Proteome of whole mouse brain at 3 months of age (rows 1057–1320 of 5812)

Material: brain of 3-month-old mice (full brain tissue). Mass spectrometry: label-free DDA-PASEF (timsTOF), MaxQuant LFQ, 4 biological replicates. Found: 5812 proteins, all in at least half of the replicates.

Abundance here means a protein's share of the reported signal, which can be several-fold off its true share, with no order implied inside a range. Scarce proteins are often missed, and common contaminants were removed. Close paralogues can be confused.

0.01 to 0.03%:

| Gene | Accession | Name |
| --- | --- | --- |
| Abcb8 | Q9CXJ4 | Mitochondrial potassium channel ATP-binding subunit |
| Abcf2 | Q99LE6 | ATP-binding cassette sub-family F member 2 |
| Abi2 | P62484 | Abl interactor 2 |
| Abl1 | P00520 | Tyrosine-protein kinase ABL1 |
| Abracl | Q4KML4 | Costars family protein ABRACL |
| Acaa1a/Acaa1b | Q921H8 | 3-ketoacyl-CoA thiolase A, peroxisomal |
| Acad9 | Q8JZN5 | Complex I assembly factor ACAD9, mitochondrial |
| Acadsb | Q9DBL1 | Short/branched chain specific acyl-CoA dehydrogenase, mitochondrial |
| Acat2 | Q8CAY6 | Acetyl-CoA acetyltransferase, cytosolic |
| Acsl3 | Q9CZW4 | Fatty acid CoA ligase Acsl3 |
| Adam23 | Q9R1V7 | Disintegrin and metalloproteinase domain-containing protein 23 |
| Adprh | P54923 | ADP-ribosylhydrolase ARH1 |
| Adrm1 | Q9JKV1 | Proteasomal ubiquitin receptor ADRM1 |
| Agap2 | Q3UHD9 | Arf-GAP with GTPase, ANK repeat and PH domain-containing protein 2 |
| Agap3 | Q8VHH5 | Arf-GAP with GTPase, ANK repeat and PH domain-containing protein 3 |
| Agk | Q9ESW4 | Acylglycerol kinase, mitochondrial |
| Alad | P10518 | Delta-aminolevulinic acid dehydratase |
| Aldh1a1 | P24549 | Aldehyde dehydrogenase 1A1 |
| Aldh3a2 | P47740 | Aldehyde dehydrogenase family 3 member A2 |
| Aldh9a1 | Q9JLJ2 | 4-trimethylaminobutyraldehyde dehydrogenase |
| Alg2 | Q9DBE8 | Alpha-1,3/1,6-mannosyltransferase ALG2 |
| Alyref | O08583 | THO complex subunit 4 |
| Ank1 | Q02357 | Ankyrin-1 |
| Ank3 | G5E8K5 | Ankyrin-3 |
| Ap1s1 | P61967 | AP-1 complex subunit sigma-1A |
| Ap3d1 | O54774 | AP-3 complex subunit delta-1 |
| App | P12023 | Amyloid-beta precursor protein |
| Arf6 | P62331 | ADP-ribosylation factor 6 |
| Arhgap26 | Q6ZQ82 | Rho GTPase-activating protein 26 |
| Arhgap44 | Q5SSM3 | Rho GTPase-activating protein 44 |
| Arl3 | Q9WUL7 | ADP-ribosylation factor-like protein 3 |
| Arpc5 | Q9CPW4 | Actin-related protein 2/3 complex subunit 5 |
| Arrb1 | Q8BWG8 | Beta-arrestin-1 |
| Asah1 | Q9WV54 | Acid ceramidase |
| Ass1 | P16460 | Argininosuccinate synthase |
| Atxn10 | P28658 | Ataxin-10 |
| Bcl2l13 | P59017 | Bcl-2-like protein 13 |
| Bphl | Q8R164 | Serine hydrolase BPHL |
| Brk1 | Q91VR8 | Protein BRICK1 |
| Bsg | P18572 | Basigin |
| Btbd17 | Q9DB72 | BTB/POZ domain-containing protein 17 |
| Cacna2d1 | O08532 | Voltage-dependent calcium channel subunit alpha-2/delta-1 |
| Cacng8 | Q8VHW2 | Voltage-dependent calcium channel gamma-8 subunit |
| Camsap2 | Q8C1B1 | Calmodulin-regulated spectrin-associated protein 2 |
| Capns1 | O88456 | Calpain small subunit 1 |
| Cd200 | O54901 | OX-2 membrane glycoprotein |
| Cd82 | P40237 | CD82 antigen |
| Cdipt | Q8VDP6 | CDP-diacylglycerol--inositol 3-phosphatidyltransferase |
| Cep170 | Q6A065 | Centrosomal protein of 170 kDa |
| Chd5 | A2A8L1 | Chromodomain-helicase-DNA-binding protein 5 |
| Chmp4b | Q9D8B3 | Charged multivesicular body protein 4b |
| Chp1 | P61022 | Calcineurin B homologous protein 1 |
| Ckap5 | A2AGT5 | Cytoskeleton-associated protein 5 |
| Clip2 | Q9Z0H8 | CAP-Gly domain-containing linker protein 2 |
| Cmas | Q99KK2 | N-acylneuraminate cytidylyltransferase |
| Cnksr2 | Q80YA9 | Connector enhancer of kinase suppressor of ras 2 |
| Copb2 | O55029 | Coatomer subunit beta' |
| Cse1l | Q9ERK4 | Exportin-2 |
| Csnk2b | P67871 | Casein kinase II subunit beta |
| Cstb | Q62426 | Cystatin-B |
| Ctnnd2 | O35927 | Catenin delta-2 |
| Dctn4 | Q8CBY8 | Dynactin subunit 4 |
| Ddhd2 | Q80Y98 | Triacylglycerol hydrolase DDHD2 |
| Dhrs1 | Q99L04 | Dehydrogenase/reductase SDR family member 1 |
| Dlg3 | P70175 | Disks large homolog 3 |
| Dlgap2 | Q8BJ42 | Disks large-associated protein 2 |
| Dmtn | Q9WV69 | Dematin |
| Dnpep | Q9Z2W0 | Aspartyl aminopeptidase |
| Dpp3 | Q99KK7 | Dipeptidyl peptidase 3 |
| Dpy30 | Q99LT0 | Protein dpy-30 homolog |
| Dync1i2 | O88487 | Cytoplasmic dynein 1 intermediate chain 2 |
| Dync1li2 | Q6PDL0 | Cytoplasmic dynein 1 light intermediate chain 2 |
| Dynll1 | P63168 | Dynein light chain 1, cytoplasmic |
| Dynlt3 | P56387 | Dynein light chain Tctex-type 3 |
| Eci2 | Q9WUR2 | Enoyl-CoA delta isomerase 2 |
| Ehd1 | Q9WVK4 | EH domain-containing protein 1 |
| Eif3m | Q99JX4 | Eukaryotic translation initiation factor 3 subunit M |
| Elavl1 | P70372 | ELAV-like protein 1 |
| Endod1 | Q8C522 | Endonuclease domain-containing 1 protein |
| Ephb2 | P54763 | Ephrin type-B receptor 2 |
| Ephx2 | P34914 | Bifunctional epoxide hydrolase 2 |
| Eri3 | Q8C460 | ERI1 exoribonuclease 3 |
| Fabp7 | P51880 | Fatty acid-binding protein, brain |
| Fahd2a | Q3TC72 | Oxaloacetate tautomerase Fahd2a, mitochondrial |
| Fam136a | Q9CR98 | Protein FAM136A |
| Fam162a | Q9D6U8 | Protein FAM162A |
| Farsa | Q8C0C7 | Phenylalanine--tRNA ligase alpha subunit |
| Fbxl16 | A2RT62 | F-box/LRR-repeat protein 16 |
| Fech | P22315 | Ferrochelatase, mitochondrial |
| Fkbp8 | O35465 | Peptidyl-prolyl cis-trans isomerase FKBP8 |
| G6pdx | Q00612 | Glucose-6-phosphate 1-dehydrogenase X |
| Gaa | P70699 | Lysosomal alpha-glucosidase |
| Gabarapl2 | P60521 | Gamma-aminobutyric acid receptor-associated protein-like 2 |
| Gabbr2 | Q80T41 | Gamma-aminobutyric acid type B receptor subunit 2 |
| Gabra1 | P62812 | Gamma-aminobutyric acid receptor subunit alpha-1 |
| Gabrg2 | P22723 | Gamma-aminobutyric acid receptor subunit gamma-2 |
| Gars1 | Q9CZD3 | Glycine--tRNA ligase |
| Gdpd1 | Q9CRY7 | Lysophospholipase D GDPD1 |
| Git1 | Q68FF6 | ARF GTPase-activating protein GIT1 |
| Glrx3 | Q9CQM9 | Glutaredoxin-3 |
| Gmps | Q3THK7 | GMP synthase [glutamine-hydrolyzing] |
| Gnb4 | P29387 | Guanine nucleotide-binding protein subunit beta-4 |
| Gng4 | P50153 | Guanine nucleotide-binding protein G(I)/G(S)/G(O) subunit gamma-4 |
| Gorasp2 | Q99JX3 | Golgi reassembly-stacking protein 2 |
| Gphn | Q8BUV3 | Gephyrin |
| Gpr37l1 | Q99JG2 | G-protein coupled receptor 37-like 1 |
| Gprin1 | Q3UNH4 | G protein-regulated inducer of neurite outgrowth 1 |
| Gpx1 | P11352 | Glutathione peroxidase 1 |
| Gpx4 | O70325 | Phospholipid hydroperoxide glutathione peroxidase GPX4 |
| Grb2 | Q60631 | Growth factor receptor-bound protein 2 |
| Grm3 | Q9QYS2 | Metabotropic glutamate receptor 3 |
| Gsta4 | P24472 | Glutathione S-transferase A4 |
| Hars1 | Q61035 | Histidine--tRNA ligase, cytoplasmic |
| Higd1a | Q9JLR9 | HIG1 domain family member 1A, mitochondrial |
| Hnrnpa0 | Q9CX86 | Heterogeneous nuclear ribonucleoprotein A0 |
| Hp1bp3 | Q3TEA8 | Heterochromatin protein 1-binding protein 3 |
| Hyou1 | Q9JKR6 | Hypoxia up-regulated protein 1 |
| Icam5 | Q60625 | Intercellular adhesion molecule 5 |
| Il1r1 | P13504 | Interleukin-1 receptor type 1 |
| Impact | O55091 | Protein IMPACT |
| Inpp1 | P49442 | Inositol polyphosphate 1-phosphatase |
| Inpp4a | Q9EPW0 | Inositol polyphosphate-4-phosphatase type I A |
| Itpka | Q8R071 | Inositol-trisphosphate 3-kinase A |
| Jpt1 | P97825 | Jupiter microtubule associated homolog 1 |
| Katnal1 | Q8K0T4 | Katanin p60 ATPase-containing subunit A-like 1 |
| Kcna2 | P63141 | Potassium voltage-gated channel subfamily A member 2 |
| Kcnd2 | Q9Z0V2 | A-type voltage-gated potassium channel KCND2 |
| Kcnj10 | Q9JM63 | ATP-sensitive inward rectifier potassium channel 10 |
| Kctd12 | Q6WVG3 | BTB/POZ domain-containing protein KCTD12 |
| Khdrbs1 | Q60749 | KH domain-containing, RNA-binding, signal transduction-associated protein 1 |
| Kif5b | Q61768 | Kinesin-1 heavy chain |
| Lgalsl | Q8VED9 | Galectin-related protein |
| Lgi3 | Q8K406 | Leucine-rich repeat LGI family member 3 |
| Lin7c | O88952 | Protein lin-7 homolog C |
| Lrpprc | Q6PB66 | Leucine-rich PPR motif-containing protein, mitochondrial |
| Lrrc57 | Q9D1G5 | Leucine-rich repeat-containing protein 57 |
| Lsamp | Q8BLK3 | Limbic system-associated membrane protein |
| Lsm2 | O35900 | U6 snRNA-associated Sm-like protein LSm2 |
| Lxn | P70202 | Latexin |
| Mecr | Q9DCS3 | Enoyl-[acyl-carrier-protein] reductase, mitochondrial |
| Mff | Q6PCP5 | Mitochondrial fission factor |
| Mgll | O35678 | Monoglyceride lipase |
| Mlc1 | Q8VHK5 | Membrane protein MLC1 |
| Mlf2 | Q99KX1 | Myeloid leukemia factor 2 |
| Mpi | Q924M7 | Mannose-6-phosphate isomerase |
| Mpp2 | Q9WV34 | MAGUK p55 subfamily member 2 |
| Mpp3 | O88910 | MAGUK p55 subfamily member 3 |
| mt-Nd2 | P03893 | NADH-ubiquinone oxidoreductase chain 2 |
| Mthfd1 | Q922D8 | C-1-tetrahydrofolate synthase, cytoplasmic |
| Myef2 | Q8C854 | Myelin expression factor 2 |
| Myl12b | Q3THE2 | Myosin regulatory light chain 12B |
| Myo6 | Q64331 | Unconventional myosin-VI |
| Naxd | Q9CZ42 | ATP-dependent (S)-NAD(P)H-hydrate dehydratase |
| Nmt1 | O70310 | Glycylpeptide N-tetradecanoyltransferase 1 |
| Nol3 | Q9D1X0 | Nucleolar protein 3 |
| Nrxn1 | Q9CS84 | Neurexin-1 |
| Nt5c | Q9JM14 | 5'(3')-deoxyribonucleotidase, cytosolic type |
| Oat | P29758 | Ornithine aminotransferase, mitochondrial |
| Ociad1 | Q9CRD0 | OCIA domain-containing protein 1 |
| Ogt | Q8CGY8 | UDP-N-acetylglucosamine--peptide N-acetylglucosaminyltransferase 110 kDa subunit |
| Olfm1 | O88998 | Noelin |
| Opcml | G5E8G3 | Opioid binding protein/cell adhesion molecule-like |
| Pabpc1 | P29341 | Polyadenylate-binding protein 1 |
| Padi2 | Q08642 | Protein-arginine deiminase type-2 |
| Paics | Q9DCL9 | Bifunctional phosphoribosylaminoimidazole carboxylase/phosphoribosylaminoimidazole succinocarboxamide synthetase |
| Pak2 | Q8CIN4 | Serine/threonine-protein kinase PAK 2 |
| Pcca | Q91ZA3 | Propionyl-CoA carboxylase alpha chain, mitochondrial |
| Pcdh1 | Q8CFX3 | Protocadherin 1 |
| Pdap1 | Q3UHX2 | 28 kDa heat- and acid-stable phosphoprotein |
| Pde4d | Q01063 | 3',5'-cyclic-AMP phosphodiesterase 4D |
| Pex14 | Q9R0A0 | Peroxisomal membrane protein PEX14 |
| Pip5k1c | O70161 | Phosphatidylinositol 4-phosphate 5-kinase type-1 gamma |
| Pitpnm1 | O35954 | Membrane-associated phosphatidylinositol transfer protein 1 |
| Plec | Q9QXS1 | Plectin |
| Plpbp | Q9Z2Y8 | Pyridoxal phosphate homeostasis protein |
| Plpp3 | Q99JY8 | Phospholipid phosphatase 3 |
| Polr3d | Q91WD1 | DNA-directed RNA polymerase III subunit RPC4 |
| Por | P37040 | NADPH--cytochrome P450 reductase |
| Ppp1ca | P62137 | Serine/threonine-protein phosphatase PP1-alpha catalytic subunit |
| Ppp1cc | P63087 | Serine/threonine-protein phosphatase PP1-gamma catalytic subunit |
| Ppp1r1a | Q9ERT9 | Protein phosphatase 1 regulatory subunit 1A |
| Ppp1r2 | Q9DCL8 | Protein phosphatase inhibitor 2 |
| Ppp1r9a | H3BJD6 | Neurabin-1 |
| Ppp2r5e | Q61151 | Serine/threonine-protein phosphatase 2A 56 kDa regulatory subunit epsilon isoform |
| Praf2 | Q9JIG8 | PRA1 family protein 2 |
| Prkacb | P68181 | cAMP-dependent protein kinase catalytic subunit beta |
| Prpf19 | Q99KP6 | Pre-mRNA-processing factor 19 |
| Prps1 | Q9D7G0 | Ribose-phosphate pyrophosphokinase 1 |
| Prune1 | Q8BIW1 | Exopolyphosphatase PRUNE1 |
| Prxl2a | Q9CYH2 | Peroxiredoxin-like 2A |
| Psd3 | Q2PFD7 | PH and SEC7 domain-containing protein 3 |
| Psma2 | P49722 | Proteasome subunit alpha type-2 |
| Psmd12 | Q9D8W5 | 26S proteasome non-ATPase regulatory subunit 12 |
| Psmd14 | O35593 | 26S proteasome non-ATPase regulatory subunit 14 |
| Pspc1 | Q8R326 | Paraspeckle component 1 |
| Ptpn11 | P35235 | Tyrosine-protein phosphatase non-receptor type 11 |
| Ptrh2 | Q8R2Y8 | Peptidyl-tRNA hydrolase 2, mitochondrial |
| Rab4b | Q91ZR1 | Ras-related protein Rab-4B |
| Rad23b | P54728 | UV excision repair protein RAD23 homolog B |
| Rap2b | P61226 | Ras-related protein Rap-2b |
| Rapgef4 | Q9EQZ6 | Rap guanine nucleotide exchange factor 4 |
| Reep5 | Q60870 | Receptor expression-enhancing protein 5 |
| Rgs6 | Q9Z2H2 | Regulator of G-protein signaling 6 |
| Rhot1 | Q8BG51 | Mitochondrial Rho GTPase 1 |
| Rnmt | Q9D0L8 | mRNA cap guanine-N(7) methyltransferase |
| Rpl14 | Q9CR57 | Large ribosomal subunit protein eL14 |
| Rpl17 | Q9CPR4 | Large ribosomal subunit protein uL22 |
| Rpl18a | P62717 | Large ribosomal subunit protein eL20 |
| Rpl27 | P61358 | Large ribosomal subunit protein eL27 |
| Rpl30 | P62889 | Large ribosomal subunit protein eL30 |
| Rpl32 | P62911 | Large ribosomal subunit protein eL32 |
| Rpl36 | P47964 | Large ribosomal subunit protein eL36 |
| Rpl6 | P47911 | Large ribosomal subunit protein eL6 |
| Rplp1 | P47955 | Large ribosomal subunit protein P1 |
| Rps20 | P60867 | Small ribosomal subunit protein uS10 |
| Rps26 | P62855 | Small ribosomal subunit protein eS26 |
| Rps29 | P62274 | Small ribosomal subunit protein uS14 |
| Rtcb | Q99LF4 | RNA-splicing ligase RtcB homolog |
| Ruvbl1 | P60122 | RuvB-like 1 |
| Ryr2 | E9Q401 | Ryanodine receptor 2 |
| Sar1a | P36536 | Small COPII coat GTPase SAR1A |
| Scg2 | Q03517 | Secretogranin-2 |
| Scg5 | P12961 | Neuroendocrine protein 7B2 |
| Scn2b | Q56A07 | Sodium channel regulatory subunit beta-2 |
| Sec13 | Q9D1M0 | Protein SEC13 homolog |
| Sec23a | Q01405 | Protein transport protein Sec23A |
| Sec31a | Q3UPL0 | Protein transport protein Sec31A |
| Serbp1 | Q9CY58 | SERPINE1 mRNA-binding protein 1 |
| Serpinb1a | Q9D154 | Leukocyte elastase inhibitor A |
| Sh3bgrl | Q9JJU8 | Adapter Sh3bgrl |
| Slc12a2 | P55012 | Solute carrier family 12 member 2 |
| Slc25a18 | Q9DB41 | Mitochondrial glutamate carrier 2 |
| Slc6a9 | P28571 | Sodium- and chloride-dependent glycine transporter 1 |
| Slc7a5 | Q9Z127 | Large neutral amino acids transporter small subunit 1 |
| Smap1 | Q91VZ6 | Stromal membrane-associated protein 1 |
| Smg1 | Q8BKX6 | Serine/threonine-protein kinase SMG1 |
| Sri | Q6P069 | Sorcin |
| Srsf3 | P84104 | Serine/arginine-rich splicing factor 3 |
| Sugt1 | Q9CX34 | Protein SGT1 homolog |
| Sult4a1 | P63046 | Sulfotransferase 4A1 |
| Synpr | Q8BGN8 | Synaptoporin |
| Tars1 | Q9D0R2 | Threonine--tRNA ligase 1, cytoplasmic |
| Tfg | Q9Z1A1 | TFG protein |
| Them4 | Q3UUI3 | Acyl-coenzyme A thioesterase THEM4 |
| Tln2 | Q71LX4 | Talin-2 |
| Tmem35a | Q9D328 | Novel acetylcholine receptor chaperone |
| Tmx2 | Q9D710 | Thioredoxin-related transmembrane protein 2 |
| Tpd52l2 | Q9CYZ2 | Tumor protein D54 |
| Tpm1 | P58771 | Tropomyosin alpha-1 chain |
| Trappc2l | Q9JME7 | Trafficking protein particle complex subunit 2-like protein |
| Tsc22d1 | P62500 | TSC22 domain family protein 1 |
| Tsn | Q62348 | Translin |
| Tspan2 | Q922J6 | Tetraspanin-2 |
| Ttc7b | E9Q6P5 | Tetratricopeptide repeat protein 7B |
| Txndc17 | Q9CQM5 | Thioredoxin domain-containing protein 17 |
| Ube2o | Q6ZPJ3 | (E3-independent) E2 ubiquitin-conjugating enzyme UBE2O |
| Ubqln1 | Q8R317 | Ubiquilin-1 |
| Ugp2 | Q91ZJ5 | UTP--glucose-1-phosphate uridylyltransferase |
| Vars1 | Q9Z1Q9 | Valine--tRNA ligase |
| Vim | P20152 | Vimentin |
| Vps13c | Q8BX70 | Intermembrane lipid transfer protein VPS13C |
| Vps4a | Q8VEJ9 | Vacuolar protein sorting-associated protein 4A |
| Xpo1 | Q6P5F9 | Exportin-1 |
| Ykt6 | Q9CQW1 | Synaptobrevin homolog YKT6 |